# SLC25A51 – Mitochondrial nicotinamide adenine dinucleotide transporter SLC25A51, Homo sapiens

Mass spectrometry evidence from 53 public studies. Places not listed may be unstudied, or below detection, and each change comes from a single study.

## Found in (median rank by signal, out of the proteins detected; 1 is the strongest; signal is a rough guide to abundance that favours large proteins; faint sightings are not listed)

• ovarian tumor: #1600 of 8900 (1 study)
• cultured adipocytes: #2200 of 6000 (1 study)
• adipocytes: #2100 of 3700 (2 studies)
• OV231 cells: #3000 of 7200 (1 study)
• temporal lobe: #2200 of 3800 (1 study)
• proximal tubular epithelial cells: #3300 of 6400 (1 study)
• OVCAR-3 cells: #3900 of 7300 (1 study)
• skin tumor: #3600 of 6500 (1 study)
• BT-549 cells: #4100 of 7000 (1 study)
• A549 cells (Homo sapiens with Influenza A virus): #4500 of 8600 (1 study)
• heart left ventricle: #3700 of 5500 (1 study)
• temporal cortex: #3600 of 5300 (1 study)
• N/TERT-1 keratinocytes: #4100 of 6900 (1 study)
• LNCaP cells: #4700 of 8800 (1 study)
• PEO1 cells: #4000 of 6300 (1 study)
• synovial membrane: #4300 of 7000 (1 study)
• NCI-H660 cells: #5100 of 9500 (1 study)
• CD4+ T cells: #4600 of 7700 (1 study)
• white matter: #4300 of 6900 (1 study)
• dermal microvascular endothelial cells: #4300 of 6500 (1 study)
• prefrontal cortex: #5000 of 8500 (1 study)
• HCT116 cells: #5700 of 11000 (1 study)
• iPSC-derived neurons: #4800 of 7600 (2 studies, 4700 to 4800)
• 1321N1 cells: #5800 of 11000 (1 study)
• MDA-MB-468 cells: #5900 of 11000 (1 study)
• A549 cells: #5200 of 7900 (1 study)
• glioma stem cells: #4900 of 7000 (1 study)
• iPSC-derived macrophages: #5700 of 9100 (1 study)
• PC-3 cells: #5700 of 9000 (1 study)
• MCF7 cells: #5500 of 8600 (1 study)
• ARPE-19 cells: #5500 of 8300 (1 study)
• D283 Med cells: #6000 of 9600 (1 study)
• PSN1 cells: #5900 of 8900 (1 study)
• kidney tubular epithelial cells: #6000 of 9200 (1 study)
• MDA-MB-231 cells: #6200 of 9500 (2 studies, 6000 to 6300)
• Merkel cell carcinoma xenograft tumor (Homo sapiens with Mus musculus): #6500 of 11000 (1 study)
• IMR-90 cells: #6000 of 8800 (1 study)
• KCNR cells: #6000 of 8700 (1 study)
• SH-SY5Y cells: #6100 of 8700 (1 study)
• prostate cancer cells: #6600 of 9600 (1 study)
• HEK293 cells: #7400 of 11000 (1 study)

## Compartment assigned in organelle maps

• mitochondrion: MRC-5 cells, fibroblasts, liver, SGBS adipocytes, iNeurons

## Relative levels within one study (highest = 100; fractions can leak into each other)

• adipocytes 100, white adipose tissue 42, stromal vascular fraction 38
• fractions of MDA-MB-231 cells: motile vesicles 100, blebbisomes 81, large extracellular vesicles 33

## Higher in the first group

• narciclasine (24 h) vs DMSO [human HMC3 microglial cells]: 1.6x (n=3)
• Torin2 (24 h) vs DMSO [human HMC3 microglial cells]: 2.4x (n=3)
• PHD2 and GSTP1 double knockout vs control [human HT29 colorectal cancer cells]: 1.8x (n=3)
• Ngn2-induced neurons (18 days) vs hiPSCs [human hiPSC-derived Ngn2-induced neurons vs human hiPSCs]: 40x (n=2)
• day 60 vs day 5 of maturation, cTnC D65A mutant [human iPSC-derived cardiomyocytes]: 9.8x (n=3)
• iPSC-derived endothelial cells (day 21) vs undifferentiated iPSCs [human iPSC-derived endothelial cells vs human induced pluripotent stem cells]: quantified only in iEC (n=3)
• day 17 of differentiation vs day 0 [human induced pluripotent stem cells differentiated into keratinocytes in culture]: quantified only in Day 17 (n=5)
• differentiation day 3 (72 h) vs proliferating myoblasts (day -1) [immortalized human KM155C25 skeletal muscle satellite cells]: 1.3x (n=3)
• differentiation day 4 (96 h) vs proliferating myoblasts (day -1) [immortalized human KM155C25 skeletal muscle satellite cells]: 1.3x (n=3)
• differentiation for 10 days vs undifferentiated, wild type [human SH-SY5Y neuroblastoma cells]: 2.7x (n=3)
• long-term endurance training vs untrained, in men [vastus lateralis skeletal muscle of adult men]: 1.4x (n=9)

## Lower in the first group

• EBV infection (4 days) vs uninfected [primary B cells isolated from human peripheral blood and cultured]: 1.8x (n=3)
• EBV infection (7 days) vs uninfected [primary B cells isolated from human peripheral blood and cultured]: 1.9x (n=3)
• EBV infection (14 days) vs uninfected [primary B cells isolated from human peripheral blood and cultured]: 1.8x (n=3)
• EBV infection (28 days) vs uninfected [primary B cells isolated from human peripheral blood and cultured]: 1.8x (n=3)

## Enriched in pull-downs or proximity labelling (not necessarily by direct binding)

• AFG3L2 E408Q-His pull-down vs cells without His-tagged bait [anti-His pull-downs from human HEK293T Flp-In T-REx cells after DSP cross-linking and digitonin lysis]: quantified only in AFG3L2 E408Q bait (n=4)
• 673A-MA probe pull-down vs DMSO no-probe control [streptavidin pull-downs from human cells with doxycycline-induced NRAS Q61R expression after 14 days of senescence induction]: quantified only in 673A-MA probe (n=4)

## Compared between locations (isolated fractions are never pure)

• primary adipocytes vs stromal vascular fraction [Homo sapiens]: 2.6x higher (n=7)
• membrane/organelle fraction vs cytosol, resting cells [Homo sapiens CD4+ T cells]: 5.1x higher (n=3)